# Chromosome 11 open reading frame 98 (C11orf98), Sus scrofa [I3LFE2]

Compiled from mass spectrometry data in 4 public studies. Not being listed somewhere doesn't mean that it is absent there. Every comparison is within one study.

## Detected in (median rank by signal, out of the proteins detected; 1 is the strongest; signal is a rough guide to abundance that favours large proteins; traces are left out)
pancreas  #2000 of 6500 (2 studies, 1700 to 2300)
pancreatic ductal organoids  #3600 of 8300 (1 study)
anterior pituitary cells  #4300 of 6400 (1 study)